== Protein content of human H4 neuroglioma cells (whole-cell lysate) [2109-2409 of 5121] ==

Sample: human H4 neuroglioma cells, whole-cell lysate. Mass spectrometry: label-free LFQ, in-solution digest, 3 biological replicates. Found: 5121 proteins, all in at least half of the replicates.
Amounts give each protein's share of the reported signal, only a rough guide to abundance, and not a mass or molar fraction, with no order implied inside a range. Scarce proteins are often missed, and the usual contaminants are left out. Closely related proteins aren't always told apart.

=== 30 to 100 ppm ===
gene_name	protein
ABCF3	ATP-binding cassette sub-family F member 3
ABHD10	Palmitoyl-protein thioesterase ABHD10, mitochondrial
ADD3	Gamma-adducin
ADNP	Activity-dependent neuroprotector homeobox protein
AFG2A	ATPase family gene 2 protein homolog A
AKAP8	A-kinase anchor protein 8
ANK2	Ankyrin-2
ARIH1	E3 ubiquitin-protein ligase ARIH1
ARL6IP5	PRA1 family protein 3
ARMC1	Armadillo repeat-containing protein 1
ARMC6	Armadillo repeat-containing protein 6
ATL2	Atlastin-2
ATP2C1	Calcium-transporting ATPase type 2C member 1
ATP6AP2	Renin receptor
ATRX	Transcriptional regulator ATRX
ATXN2	Ataxin-2
AXL	Tyrosine-protein kinase receptor UFO
BOD1L1	Biorientation of chromosomes in cell division protein 1-like 1
CALCOCO2	Calcium-binding and coiled-coil domain-containing protein 2
CARS2	Probable cysteine--tRNA ligase, mitochondrial
CASP3	Caspase-3
CD276	CD276 antigen
CDH6	Cadherin-6
CDK5RAP3	CDK5 regulatory subunit-associated protein 3
CEP170	Centrosomal protein of 170 kDa
CERS2	Ceramide synthase 2
CHST14	Carbohydrate sulfotransferase 14
CLIC2	Chloride intracellular channel protein 2
CLPB	Mitochondrial disaggregase
CMC2	COX assembly mitochondrial protein 2 homolog
COASY	Bifunctional coenzyme A synthase
CPT2	Carnitine O-palmitoyltransferase 2, mitochondrial
CRAT	Carnitine O-acetyltransferase
CRNKL1	Crooked neck-like protein 1
CSTF2T	Cleavage stimulation factor subunit 2 tau variant
CSTF3	Cleavage stimulation factor subunit 3
CTR9	RNA polymerase-associated protein CTR9 homolog
CYP51A1	Lanosterol 14-alpha demethylase
DAD1	Dolichyl-diphosphooligosaccharide--protein glycosyltransferase subunit DAD1
DDX20	Probable ATP-dependent RNA helicase DDX20
DERA	Deoxyribose-phosphate aldolase
DPY19L1	Protein C-mannosyl-transferase DPY19L1
DYNLT1	Dynein light chain Tctex-type 1
EIF2B5	Translation initiation factor eIF2B subunit epsilon
EMC7	Endoplasmic reticulum membrane protein complex subunit 7
ENOPH1	Enolase-phosphatase E1
ENY2	Transcription and mRNA export factor ENY2
ESYT2	Extended synaptotagmin-2
EWSR1	RNA-binding protein EWS
EXOC2	Exocyst complex component 2
EXOSC10	Exosome complex component 10
FADD	FAS-associated death domain protein
FAM20B	Glycosaminoglycan xylosylkinase
FAM50A	Protein FAM50A
FAM91A1	Protein FAM91A1
FIP1L1	Pre-mRNA 3'-end-processing factor FIP1
FXR2	RNA-binding protein FXR2
GIPC1	PDZ domain-containing protein GIPC1
GLB1	Beta-galactosidase
GLRX5	Glutaredoxin-related protein 5, mitochondrial
GLYR1	Cytokine-like nuclear factor N-PAC
GMPPA	Mannose-1-phosphate guanylyltransferase regulatory subunit alpha
GNE	Bifunctional UDP-N-acetylglucosamine 2-epimerase/N-acetylmannosamine kinase
GNL2	Nucleolar GTP-binding protein 2
GOSR1	Golgi SNAP receptor complex member 1
GPX8	Probable glutathione peroxidase 8
GRIPAP1	GRIP1-associated protein 1
GSTZ1	Maleylacetoacetate isomerase
GTF2F1	General transcription factor IIF subunit 1
HARS2	Histidine--tRNA ligase, mitochondrial
HDAC6	Protein deacetylase HDAC6
HERC4	Probable E3 ubiquitin-protein ligase HERC4
HEXA	Beta-hexosaminidase subunit alpha
HM13	Signal peptide peptidase
HRAS	GTPase HRas
IFIT1	Antiviral innate immune response effector IFIT1
IFIT3	Interferon-induced protein with tetratricopeptide repeats 3
IFIT5	Interferon-induced protein with tetratricopeptide repeats 5
IKBKG	NF-kappa-B essential modulator
INTS3	Integrator complex subunit 3
JPT1	Jupiter microtubule associated homolog 1
KDM3B	Lysine-specific demethylase 3B
KIF11	Kinesin-like protein KIF11
L3HYPDH	Trans-3-hydroxy-L-proline dehydratase
LARP4	La-related protein 4
LEMD3	Inner nuclear membrane protein Man1
LLPH	Protein LLP homolog
LRCH3	DISP complex protein LRCH3
LRRC15	Leucine-rich repeat-containing protein 15
LRRC4B	Leucine-rich repeat-containing protein 4B
LRRC8A	Volume-regulated anion channel subunit LRRC8A
MARCKS	Myristoylated alanine-rich C-kinase substrate
MARCKSL1	MARCKS-related protein
MBNL1	Muscleblind-like protein 1
MED1	Mediator of RNA polymerase II transcription subunit 1
METTL13	eEF1A lysine and N-terminal methyltransferase
MICAL2	[F-actin]-monooxygenase MICAL2
MMP2	72 kDa type IV collagenase
MRI1	Methylthioribose-1-phosphate isomerase
MRPL23	Large ribosomal subunit protein uL23m
MRPL46	Large ribosomal subunit protein mL46
MRPL53	Large ribosomal subunit protein mL53
MRPL54	Large ribosomal subunit protein mL54
MRPL9	Large ribosomal subunit protein bL9m
MRPS23	Small ribosomal subunit protein mS23
MRPS5	Small ribosomal subunit protein uS5m
MRRF	Ribosome-recycling factor, mitochondrial
MT-CO1	Cytochrome c oxidase subunit 1
MVD	Diphosphomevalonate decarboxylase
MYADM	Myeloid-associated differentiation marker
NCAPG	Condensin complex subunit 3
NCAPH	Condensin complex subunit 2
NCSTN	Nicastrin
NDUFA2	NADH dehydrogenase [ubiquinone] 1 alpha subcomplex subunit 2
NDUFAF4	NADH dehydrogenase [ubiquinone] 1 alpha subcomplex assembly factor 4
NDUFB1	NADH dehydrogenase [ubiquinone] 1 beta subcomplex subunit 1
NDUFB3	NADH dehydrogenase [ubiquinone] 1 beta subcomplex subunit 3
NDUFB8	NADH dehydrogenase [ubiquinone] 1 beta subcomplex subunit 8, mitochondrial
NIFK	MKI67 FHA domain-interacting nucleolar phosphoprotein
NOC2L	Nucleolar complex protein 2 homolog
NOC4L	Nucleolar complex protein 4 homolog
NOSIP	Nitric oxide synthase-interacting protein
NUDCD1	NudC domain-containing protein 1
NUP35	Nucleoporin NUP35
NUP85	Nuclear pore complex protein Nup85
OAS2	2'-5'-oligoadenylate synthase 2
OGA	Protein O-GlcNAcase
OSBPL9	Oxysterol-binding protein-related protein 9
OXSR1	Serine/threonine-protein kinase OSR1
PBDC1	Protein PBDC1
PDXDC1	Pyridoxal-dependent decarboxylase domain-containing protein 1
PFDN4	Prefoldin subunit 4
PGM3	Phosphoacetylglucosamine mutase
PGP	Glycerol-3-phosphate phosphatase
PHLDB1	Pleckstrin homology-like domain family B member 1
PLAA	Phospholipase A-2-activating protein
PLBD2	Putative phospholipase B-like 2
POLA1	DNA polymerase alpha catalytic subunit
POLR2E	DNA-directed RNA polymerases I, II, and III subunit RPABC1
PPP1R8	Nuclear inhibitor of protein phosphatase 1
PPP1R9B	Neurabin-2
PPP6R1	Serine/threonine-protein phosphatase 6 regulatory subunit 1
PRPS2	Ribose-phosphate pyrophosphokinase 2
PRPSAP2	Phosphoribosyl pyrophosphate synthase-associated protein 2
PSMF1	Proteasome inhibitor PI31 subunit
PTGFRN	Prostaglandin F2 receptor negative regulator
PTTG1IP	Pituitary tumor-transforming gene 1 protein-interacting protein
PXN	Paxillin
RAB23	Ras-related protein Rab-23
RAB34	Ras-related protein Rab-34
RACGAP1	Rac GTPase-activating protein 1
RAE1	mRNA export factor RAE1
RBM12B	RNA-binding protein 12B
RELA	Transcription factor p65
RFC2	Replication factor C subunit 2
RIMOC1	RAB7A-interacting MON1-CCZ1 complex subunit 1
RMDN3	Regulator of microtubule dynamics protein 3
RPAP3	RNA polymerase II-associated protein 3
RPP30	Ribonuclease P protein subunit p30
RPRD2	Regulation of nuclear pre-mRNA domain-containing protein 2
RRAS	Ras-related protein R-Ras
RRP1	Ribosomal RNA processing protein 1 homolog A
RTTN	Rotatin
SARM1	NAD(+) hydrolase SARM1
SCO1	Protein SCO1 homolog, mitochondrial
SCOC	Short coiled-coil protein
SDC2	Syndecan-2
SEC24A	Protein transport protein Sec24A
SEL1L3	Protein sel-1 homolog 3
SEPTIN8	Septin-8
SF3A2	Splicing factor 3A subunit 2
SGPL1	Sphingosine-1-phosphate lyase 1
SIN3A	Paired amphipathic helix protein Sin3a
SLC35A4	SLC35A4 upstream open reading frame protein
SLC7A11	Cystine/glutamate transporter
SLTM	SAFB-like transcription modulator
SMARCB1	SWI/SNF-related matrix-associated actin-dependent regulator of chromatin subfamily B member 1
SMARCD1	SWI/SNF-related matrix-associated actin-dependent regulator of chromatin subfamily D member 1
SMARCD2	SWI/SNF-related matrix-associated actin-dependent regulator of chromatin subfamily D member 2
SNTB2	Beta-2-syntrophin
SNX8	Sorting nexin-8
SPTLC1	Serine palmitoyltransferase 1
STK26	Serine/threonine-protein kinase 26
STX7	Syntaxin-7
SYAP1	Synapse-associated protein 1
TBC1D17	TBC1 domain family member 17
TFAM	Transcription factor A, mitochondrial
THOC6	THO complex subunit 6
TIMM23/TIMM23B	Mitochondrial import inner membrane translocase subunit Tim23
TMED1	Transmembrane emp24 domain-containing protein 1
TMTC3	Protein O-mannosyl-transferase TMTC3
TOM1	Target of Myb1 membrane trafficking protein
TOR1AIP2	Torsin-1A-interacting protein 2
TRADD	Tumor necrosis factor receptor type 1-associated DEATH domain protein
TRIM21	E3 ubiquitin-protein ligase TRIM21
TRIP10	Cdc42-interacting protein 4
TRIP13	Pachytene checkpoint protein 2 homolog
TRMT1	tRNA (guanine(26)-N(2))-dimethyltransferase
TRMT6	tRNA (adenine(58)-N(1))-methyltransferase non-catalytic subunit TRM6
TRNT1	CCA tRNA nucleotidyltransferase 1, mitochondrial
TRRAP	Transformation/transcription domain-associated protein
UAP1	UDP-N-acetylhexosamine pyrophosphorylase
UBE2C	Ubiquitin-conjugating enzyme E2 C
UBE3A	Ubiquitin-protein ligase E3A
UBE4A	Ubiquitin conjugation factor E4 A
UBFD1	Ubiquitin domain-containing protein UBFD1
UCHL5	Ubiquitin carboxyl-terminal hydrolase isozyme L5
UFC1	Ubiquitin-fold modifier-conjugating enzyme 1
UQCR10	Cytochrome b-c1 complex subunit 9
UQCRQ	Cytochrome b-c1 complex subunit 8
USP15	Ubiquitin carboxyl-terminal hydrolase 15
USP47	Ubiquitin carboxyl-terminal hydrolase 47
VAC14	Protein VAC14 homolog
VPS4A	Vacuolar protein sorting-associated protein 4A
VRK1	Serine/threonine-protein kinase VRK1
WASHC2A	WASH complex subunit 2A
WASHC4	WASH complex subunit 4
WDFY1	WD repeat and FYVE domain-containing protein 1
WDR11	WD repeat-containing protein 11
WDR43	WD repeat-containing protein 43
WDR75	WD repeat-containing protein 75
XXYLT1	Xyloside xylosyltransferase 1
YME1L1	ATP-dependent zinc metalloprotease YME1L1
ZC3H15	Zinc finger CCCH domain-containing protein 15
ZNF326	DBIRD complex subunit ZNF326
ZNF598	E3 ubiquitin-protein ligase ZNF598
ZW10	Centromere/kinetochore protein zw10 homolog

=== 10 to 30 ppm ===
gene	name
APOBEC3B	DNA dC->dU-editing enzyme APOBEC-3B
ATAD3B	ATPase family AAA domain-containing protein 3B
COA3	Cytochrome c oxidase assembly factor 3 homolog, mitochondrial
COMMD9	COMM domain-containing protein 9
DCTD	Deoxycytidylate deaminase
DIABLO	Diablo IAP-binding mitochondrial protein
DIDO1	Death-inducer obliterator 1
DNPH1	5-hydroxymethyl-dUMP N-hydrolase
DOCK6	Dedicator of cytokinesis protein 6
ECI1	Enoyl-CoA delta isomerase 1, mitochondrial
EPS15L1	Epidermal growth factor receptor substrate 15-like 1
ERGIC2	Endoplasmic reticulum-Golgi intermediate compartment protein 2
EXOSC2	Exosome complex component RRP4
EXOSC3	Exosome complex component RRP40
FKBP14	Peptidyl-prolyl cis-trans isomerase FKBP14
FKBP5	Peptidyl-prolyl cis-trans isomerase FKBP5
FKBP8	Peptidyl-prolyl cis-trans isomerase FKBP8
GGCT	Gamma-glutamylcyclotransferase
GMDS	GDP-mannose 4,6 dehydratase
GNAI3	Guanine nucleotide-binding protein G(i) subunit alpha-3
GNAQ	Guanine nucleotide-binding protein G(q) subunit alpha
GPAT3	Glycerol-3-phosphate acyltransferase 3
GRB2	Growth factor receptor-bound protein 2
HSPB8	Heat shock protein beta-8
JPT2	Jupiter microtubule associated homolog 2
KIF23	Kinesin-like protein KIF23
KIF2A	Kinesin-like protein KIF2A
LDLR	Low-density lipoprotein receptor
LOXL2	Lysyl oxidase homolog 2
LTN1	E3 ubiquitin-protein ligase listerin
MAP7D1	MAP7 domain-containing protein 1
MAPK3	Mitogen-activated protein kinase 3
MAPRE2	Microtubule-associated protein RP/EB family member 2
MTCH1	Mitochondrial carrier homolog 1
NIT1	Deaminated glutathione amidase
NUDT4B/NUDT4	Diphosphoinositol polyphosphate phosphohydrolase NUDT4B
NUP54	Nucleoporin p54
OSBPL11	Oxysterol-binding protein-related protein 11
OSBPL1A	Oxysterol-binding protein-related protein 1
PARP14	Protein mono-ADP-ribosyltransferase PARP14
PBK	Lymphokine-activated killer T-cell-originated protein kinase
PEF1	Peflin
PEG10	Retrotransposon-derived protein PEG10
PHIP	PH-interacting protein
PPAT	Amidophosphoribosyltransferase
PPIL3	Peptidyl-prolyl cis-trans isomerase-like 3
PREB	Guanine nucleotide-exchange factor SEC12
PSMD10	26S proteasome non-ATPase regulatory subunit 10
PTPN12	Tyrosine-protein phosphatase non-receptor type 12
PTRH1	Peptidyl-tRNA hydrolase
PUM1	Pumilio homolog 1
QTRT1	Queuine tRNA-ribosyltransferase catalytic subunit 1
RAB31	Ras-related protein Rab-31
RAB9A	Ras-related protein Rab-9A
RABL6	Rab-like protein 6
RAD18	E3 ubiquitin-protein ligase RAD18
RASA1	Ras GTPase-activating protein 1
RELCH	RAB11-binding protein RELCH
RPF2	Ribosome production factor 2 homolog
RPRD1A	Regulation of nuclear pre-mRNA domain-containing protein 1A
SAMHD1	Deoxynucleoside triphosphate triphosphohydrolase SAMHD1
SART1	U4/U6.U5 tri-snRNP-associated protein 1
SCLY	Selenocysteine lyase
SETD7	Histone-lysine N-methyltransferase SETD7
SMPD4	Sphingomyelin phosphodiesterase 4
SP100	Nuclear autoantigen Sp-100
SRRM1	Serine/arginine repetitive matrix protein 1
SRSF5	Serine/arginine-rich splicing factor 5
STK24	Serine/threonine-protein kinase 24
TIMP1	Metalloproteinase inhibitor 1
TOMM20	Mitochondrial import receptor subunit TOM20 homolog
TSPY10/TSPY3/TSPY2/…	Testis-specific Y-encoded protein 10
URB1	Nucleolar pre-ribosomal-associated protein 1
XRCC1	DNA repair protein XRCC1